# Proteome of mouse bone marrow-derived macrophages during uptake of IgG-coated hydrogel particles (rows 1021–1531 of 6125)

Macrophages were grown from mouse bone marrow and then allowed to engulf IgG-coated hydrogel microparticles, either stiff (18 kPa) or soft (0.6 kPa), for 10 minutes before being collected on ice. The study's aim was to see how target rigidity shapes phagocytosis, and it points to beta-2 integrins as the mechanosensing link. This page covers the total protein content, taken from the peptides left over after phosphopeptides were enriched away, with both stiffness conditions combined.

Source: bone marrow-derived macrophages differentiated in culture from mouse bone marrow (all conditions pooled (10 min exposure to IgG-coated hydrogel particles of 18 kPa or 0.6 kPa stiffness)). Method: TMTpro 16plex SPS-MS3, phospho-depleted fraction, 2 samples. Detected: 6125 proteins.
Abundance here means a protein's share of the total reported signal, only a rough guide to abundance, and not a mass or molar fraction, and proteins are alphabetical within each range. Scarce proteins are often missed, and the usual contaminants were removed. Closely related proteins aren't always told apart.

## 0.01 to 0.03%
9030617O03Rik [E9QMK9]; Acaa2 [Q3UKH3]; Acad9 [Q8JZN5]; Acot7 [E9PYH2]; Acox3 [Q9EPL9]; Acsl1 [D3Z041]; Acsl5 [Q3UC67]; Actbl2 [Q8BFZ3]; Actl6a [Q505L1]; Actr1a [P61164]; Adam10 [O35598]; Adam8 [Q3U1J7]; Adar [Q99MU3]; Adgre1 [Q61549]; Adh5 [P28474]; Adk [P55264]; Agfg1 [A0A087WNV1]; Ago2 [Q8CJG0].
Ahsa1 [Q8BK64]; Aif1 [A1E2H8]; Aip [O08915]; Akap13 [A0A140LJJ5]; Akr1b3 [Q3TCL2]; Akt1 [Q8BS26]; Aldh18a1 [Q9Z110]; Aldh3a2 [Q8C3C9]; Ankrd44 [B2RXR6]; Anp32a [D3YYE1]; Anp32e [P97822]; Ap3s1 [Q3U8S0]; Apaf1 [O88879]; Araf [P04627]; Arf5 [P84084]; Arf6 [P62331]; Arfip1 [G5E8V9]; Arhgap1 [Q8BQW4].
Arhgap10 [Q6Y5D8]; Arhgap4 [Q8VHL8]; Arhgef10l [A2AWP8]; Arhgef6 [Q8K4I3]; Arid1a [E9QAQ7]; Arl8a [Q8VEH3]; Arpc4 [P59999]; Asah1 [Q78P93]; Ash2l [Q91X20]; Asns [Q3TIA9]; Atad2 [G3X963]; Atp5pd [Q9DCX2]; Atp6v1d [P57746]; Atrx [Q61687]; Bag3 [A6H663]; Basp1 [Q91XV3]; Bcat2 [Q3ULU3]; Bin2 [S4R270].
Blvra [Q9CY64]; Bod1l [E9Q6J5]; Bsg [K3W4Q8]; Btf3 [Q64152]; Btk [P35991]; Ca13 [Q9D6N1]; Cacybp [Q9CXW3]; Capns1 [O88456]; Capza1 [Q5RKN9]; Casp8 [Q3U607]; Cbx3 [Q9DCC5]; Cbx5 [Q61686]; Cc2d1b [Q8BRN9]; Ccar2 [Q8VDP4]; Ccdc22 [Q9JIG7]; Ccdc47 [Q9D024]; Cd36 [Q3UAI3]; Cd48 [Q18PH8].
Cdc42 [P60766]; Cdc73 [Q8JZM7]; Cdk5 [P49615]; Celf2 [Q9Z0H4]; Cert1 [Q9EQG9]; Chchd3 [Q9CRB9]; Cherp [Q8CGZ0]; Chmp1a [Q921W0]; Chuk [Q3TPN9]; Ciao1 [Q99KN2]; Cisd2 [Q9CQB5]; Clasp2 [E9Q8N5]; Clint1 [Q5SUH7]; Clip2 [Q9Z0H8]; Clta [Q6PFA2]; Cmas [A0A0R4J0B4]; Cmpk1 [Q9DBP5]; Cog2 [Q921L5].
Cope [O89079]; Copg2 [Q9QXK3]; Cops4 [Q14AI7]; Cotl1 [Q544F6]; Cpsf2 [O35218]; Crk [Q5ND51]; Cs [Q9CZU6]; Csf1 [Q3TLQ6]; Csrp1 [P97315]; Ctcf [Q3UYZ8]; Ctnna1 [Q3TGQ3]; Cyb5 [G5E850]; Cyb5r3 [Q9DCN2]; Cycs [P62897]; Cyp20a1 [Q8BKE6]; Cyrib [Q921M7]; Dapk1 [Q80YE7]; Dbnl [Q62418].
Dcaf7 [Q3U3H9]; Dcps [Q9DAR7]; Dctn2 [Q3TPZ5]; Ddx39b [Q9Z1N5]; Dek [Q7TNV0]; Dennd10 [Q9D8N2]; Dennd4b [Q3U1Y4]; Dgkz [A2AHJ7]; Dhrs7 [Q9CXR1]; Dip2b [Q3UH60]; Dis3 [Q9CSH3]; Dlat [Q8BMF4]; Dlg1 [H7BWY4]; Dlst [Q9D2G2]; Dmxl1 [F8WGX5]; Dnajc10 [Q9DC23]; Dnajc2 [P54103]; Dnajc8 [A2ALF2].
Dock7 [A2A9M4]; Drg2 [Q9QXB9]; Dstn [Q4FK36]; Dync1i2 [Q3TPJ8]; Ehbp1l1 [E9QP49]; Eif2ak2 [Q03963]; Eif2b3 [B1AUN2]; Elavl1 [Q3UFF9]; Elmo2 [Q8BHL5]; Emc1 [Q8C7X2]; Eps15l1 [Q60902]; Erc1 [F8VPM7]; Ergic1 [Q69ZP5]; Erlin2 [Q8BFZ9]; Etfb [Q9DCW4]; Evl [Q6PB99]; Exoc1 [Q5PPR2]; Exoc2 [Q9D4H1].
Exoc3 [Q6KAR6]; Exoc5 [Q3U8A5]; Exoc7 [O35250]; Fam38a [F7AC58]; Fanci [Q8K368]; Far1 [Q922J9]; Fcho2 [Q3UQN2]; Fhod1 [Q6P9Q4]; Fkbp8 [O35465]; Fndc3a [F6TLV3]; Ftsj3 [Q9DBE9]; Fubp1 [Q3TUE1]; G3bp1 [Q571F9]; G3bp2 [Q3U541]; Gba1 [P17439]; Gbe1 [Q9D6Y9]; Gbp2 [Q9Z0E6]; Gda [Q71RH5].
Gemin5 [E9PUU4]; Gfm1 [Q8K0D5]; Gga1 [Q8R0H9]; Gigyf2 [G3UYG6]; Glb1 [Q3TAW7]; Glrx3 [Q9CQM9]; Gls [D3Z7P3]; Gltp [Q3U011]; Gm20431 [E9PY39]; Gm28036 [V9GXJ1]; Gmds [Q8K0C9]; Gmip [Q6PGG2]; Gnb1 [Q3TQ70]; Gns [Q8BFR4]; Golga2 [E9PUQ5]; Got1 [P05201]; Gpx1 [P11352]; Gpx4 [O70325].
Gramd1b [Q80TI0]; Gripap1 [Q8VD04]; Grk2 [Q99MK8]; Gstm1 [P10649]; Gsto1 [O09131]; Gtpbp4 [Q99ME9]; H2-D1 [W5XQG0]; H6pd [Q8CFX1]; Hcfc1 [Q61191]; Hck [P08103]; Heatr1 [G3X9B1]; Heatr5a [Q5PRF0]; Helb [Q6NVF4]; Hexa [P29416]; Hgs [Q99LI8]; Hist1h1d [Q3U292]; Hm13 [Q9D8V0]; Hmgcs1 [Q8JZK9].
Hpcal1 [P62748]; Hpgds [Q9JHF7]; Hprt1 [P00493]; Hsd17b11 [Q9EQ06]; Hsd17b12 [O70503]; Hspa14 [Q99M31]; Hspe1 [Q4KL76]; Iars2 [Q8BIJ6]; Idh3a [A0A1L1STE6]; Ifi47 [A0A1G5SK64]; Ifrd1 [P19182]; Ilf2 [Q3UXI9]; Inppl1 [Q6P549]; Ipo4 [Q8VI75]; Ipo9 [E9QKZ2]; Iqgap3 [F8VQ29]; Irf2bp2 [E9Q1P8]; Isyna1 [Q9JHU9].
Itga6 [Q8CC06]; Itgb5 [Q6PE70]; Itm2b [O89051]; Itpr3 [P70227]; Ivd [Q9JHI5]; Jmjd1c [G3UZM1]; Kctd12 [A0A0R4J2B2]; Kdm3b [Q6ZPY7]; Khdrbs1 [Q60749]; Kif1c [E9Q9B0]; Kntc1 [Q8C3Y4]; Kpna2 [Q52L97]; Kpna3 [O35344]; Kpna4 [Q3UGH8]; Ktn1 [F8VQC7]; Lactb2 [Q99KR3]; Las1l [A2BE28]; Lima1 [Q9ERG0].
Lims1 [A8CVP1]; Lman2 [Q9DBH5]; Lnpep [Q8C129]; Luc7l2 [Q3UZ17]; Luc7l3 [Q5SUF2]; Luzp1 [Q8R4U7]; Macroh2a1 [Q9QZQ8]; Magohb [Q9CQL1]; Manf [Q80ZP8]; Map2k3 [Q3UDI2]; Map4k4 [A0A0A6YWR8]; Map7d1 [A2AJI0]; Mapkapk2 [A0A4P3APB9]; Mapre1 [Q61166]; Marcks [P26645]; Mark2 [Q571J8]; Mbnl1 [A0A0A6YWB0]; Med23 [Q80YQ2].
Memo1 [Q91VH6]; Metap2 [O08663]; Mms19 [Q9D071]; Mocos [Q14CH1]; Mon2 [B9EKJ3]; Mpo [P11247]; Mpst [Q99J99]; Mrps27 [Q8BK72]; Mtap [Q9CQ65]; Mtor [Q9JLN9]; Mtss1 [Q6ZQB7]; Mydgf [Q9CPT4]; Myl12a [Q6ZWQ9]; Naa50 [Q6PGB6]; Naglu [O88325]; Nap1l1 [Q8BSH9]; Nat10 [Q8K224]; Nbas [E9Q411].
Nbeal2 [A0A0G2JFQ4]; Ncaph [Q8C156]; Nceh1 [Q8BLF1]; Ncf4 [P97369]; Ndufa10 [Q99LC3]; Ndufa4 [Q62425]; Ndufa9 [A0A0R3P9C8]; Ndufs4 [Q9CXZ1]; Npc2 [Q3U3C2]; Nrp1 [P97333]; Nrp2 [Q3U5I8]; Nsd2 [Q8BVE8]; Nt5c [Q9JM14]; Nt5c2 [E9Q9M1]; Nub1 [Q3UYM1]; Nucb1 [Q02819]; Nucb2 [P81117]; Nufip2 [Q5F2E7].
Nup160 [Q9Z0W3]; Nup54 [Q8BTS4]; Nvl [Q9DBY8]; Oat [P29758]; Os9 [Q8K2C7]; Ostf1 [Q62422]; Otub1 [Q7TQI3]; Pafah1b1 [Q5SW18]; Paics [Q9DCL9]; Papola [Q3V141]; Papss1 [Q60967]; Papss2 [A0A494B923]; Parp3 [Q3ULW8]; Parp4 [E9PYK3]; Parvg [Q9ERD8]; Pbrm1 [Q8BSQ9]; Pcbp2 [Q61990]; Pck2 [A0A0R4J0G0].
Pcnp [F8WI88]; Pcyox1 [Q9CQF9]; Pdhb [Q9D051]; Peak1 [Q69Z38]; Pigt [Q3U5R2]; Pik3ca [P42337]; Pik3cg [Q9JHG7]; Pik3r4 [Q8VD65]; Pitpnb [Q8JZZ5]; Plcb3 [Q8CI86]; Plek [Q8C6F4]; Plekho2 [Q8K124]; Plod3 [Q9R0E1]; Pola1 [P33609]; Polr2b [Q8CFI7]; Pon3 [Q62087]; Ppfia1 [B2RXQ2]; Ppp1r9b [Q6R891].
Ppp2r2a [Q571J7]; Ppp6c [Q9CQR6]; Ppp6r1 [B2RUA5]; Prdx3 [P20108]; Prkacb [P68181]; Prkag1 [O54950]; Prkcb [P68404]; Prpf4 [Q059T9]; Prps2 [Q9CS42]; Prrc1 [Q3UPH1]; Psat1 [Q3ULZ3]; Psma2 [Q9CZ58]; Psma3 [Q9DCD8]; Psma5 [Q9Z2U1]; Psmb2 [Q9R1P3]; Psmb8 [P28063]; Psmd4 [O35226]; Psmd7 [P26516].
Psme3 [Q4FK54]; Ptges3 [Q3TJG6]; Ptpn11 [P35235]; Ptpn12 [P35831]; Ptpn23 [Q6PB44]; Puf60 [Q3UEB3]; Pum1 [Q80U78]; Pxn [F8VQ28]; Pyhin1 [Q8BV49]; Rab14 [Q91V41]; Rab18 [Q0PD38]; Rab21 [P35282]; Rab31 [Q3TXV4]; Rab32 [Q3TW01]; Rab3gap1 [Q80UJ7]; Rab3gap2 [A0A0A6YWM5]; Rab5c [P35278]; Racgap1 [Q9WVM1].
Rad21 [Q61550]; Raly [Q64012]; Ranbp1 [Q3U6M5]; Rap1a [P62835]; Rap1b [Q52L50]; Rap2b [Q6ZWR0]; Rasa4 [Q6PFQ7]; Rbm17 [Q8JZX4]; Rbm26 [Q6NZN0]; Rbm27 [Q5SFM8]; Rbm39 [Q3UXT6]; Rbm47 [Q91WT8]; Rbpj [Q3UM17]; Rcn2 [Q3TE95]; Retreg1 [Q8VE91]; Rexo2 [Q9D8S4]; Rfc1 [G3UWX1]; Rhoa [Q9QUI0].
Rhog [Q3UDZ1]; Rock1 [P70335]; Rpa1 [Q5SWN2]; Rpl11 [Q8VC94]; Rpl13a [P19253]; Rpl21 [O09167]; Rpl27a [P14115]; Rpl28 [Q5M9N5]; Rpl36a-ps1 [A0A2I3BPG9]; Rpl6 [P47911]; Rps18 [Q561N5]; Rps23 [Q497E1]; Rps6-ps4 [Q5BLK1]; Rrm2 [P11157]; Rrp1 [P56183]; Rufy1 [Q8BIJ7]; Sar1a [Q3TXJ4]; Sarnp [B7ZWI2].
Sbds [P70122]; Scaf4 [Q7TSH6]; Scaf8 [Q6DID3]; Scly [A0A0R4J069]; Scyl1 [R4H4V1]; Sdcbp [Q3TWV1]; Sec13 [Q9D1M0]; Sec22b [O08547]; Sec23ip [Q4G0C0]; Sec24b [Q80ZX0]; Sec24d [Q6NXL1]; Sec61a1 [P61620]; Sec63 [Q8VHE0]; Sema4d [O09126]; Sept8 [B7ZC46]; Septin2 [P42208]; Sf3a2 [Q7TN25]; Sh3gl1 [Q3TRJ7].
Slc16a3 [Q3TMA0]; Slc25a24 [Q8BMD8]; Slc25a3 [Q3THU8]; Slc25a4 [Q8BVI9]; Smarcb1 [Q9ESU1]; Smarcd2 [Q99JR8]; Smu1 [Q3UKJ7]; Snap23 [O09044]; Snap29 [Q9ERB0]; Snrnp70 [A2RS68]; Snrpd2 [P62317]; Snx6 [Q6P8X1]; Snx8 [Q3U0I9]; Sod2 [P09671]; Spcs2 [Q9CYN2]; Srpk1 [Q3UB06]; Srrm1 [E9PUK6]; Srsf4 [Q542V3].
Stat3 [P42227]; Stat5b [P42232]; Stim1 [P70302]; Stom [P54116]; Stt3a [Q3TUR1]; Stxbp1 [O08599]; Suclg2 [Q9Z2I8]; Sun2 [Q8BJS4]; Supt6h [Q62383]; Sympk [Q80X82]; Syne1 [A0A1L1STC6]; Tacc1 [Q6Y685]; Tap1 [Q3TBA3]; Tap2 [Q3UA79]; Tars2 [Q3UQ84]; Tbc1d5 [Q80XQ2]; Tcerg1 [Q8CGF7]; Tep1 [P97499].
Tfip11 [Q3TTV6]; Thoc1 [Q8R3N6]; Thop1 [A0A0R4IZY0]; Thumpd1 [Q99J36]; Tmed2 [F6V6T4]; Tmed4 [Q8R1V4]; Tmem109 [Q3UBX0]; Tmpo [Q61033]; Tnpo3 [Q6P2B1]; Tomm34 [Q9CYG7]; Tomm70 [Q9CZW5]; Tpd52 [D3Z7X7]; Tpx2 [A2APB8]; Trappc12 [Q8K2L8]; Trpv2 [Q9WTR1]; Tsnax [Q9QZE7]; Ttc1 [Q91Z38]; Ttll12 [Q3UDE2].
Tuba4a [A0A0A0MQA5]; Tubb6 [Q3UMM1]; Tut7 [Q5BLK4]; Txn [P10639]; Txnl1 [A0A498WGD8]; U2af2 [P26369]; U2surp [Q6NV83]; Ubap2 [Q91VX2]; Ubash3b [Q8BGG7]; Ube2l3 [Q561N4]; Ube3a [O08759]; Ube4b [Q9ES00]; Uchl5 [Q9WUP7]; Ufl1 [Q8CCJ3]; Ugdh [Q3TS38]; Uhrf1 [Q8VDF2]; Umps [Q544K9]; Uqcrc1 [Q9CZ13].
Usp19 [E9Q9M5]; Usp25 [P57080]; Usp47 [A0A1L1SV73]; Utp20 [Q5XG71]; Vav3 [Q9R0C8]; Vps11 [Q91W86]; Vps16 [Q920Q4]; Vps18 [Q3UG80]; Wapl [Q65Z40]; Was [P70315]; Washc1 [Q8VDD8]; Wdr11 [G5E8J3]; Wdr12 [Q4V9X1]; Wdr3 [Q8BHB4]; Wdr33 [Q8K4P0]; Wdr46 [Q9Z0H1]; Wdr7 [Q920I9]; Xrn1 [F8VQ87].
Ybx3 [Q9JKB3]; Ykt6 [Q9CQW1]; Yme1l1 [O88967]; Ythdf3 [Q8BYK6]; Ywhab [Q9CQV8]; Zc3h11a [Q6NZF1]; Zfml [A0A0N4SV80].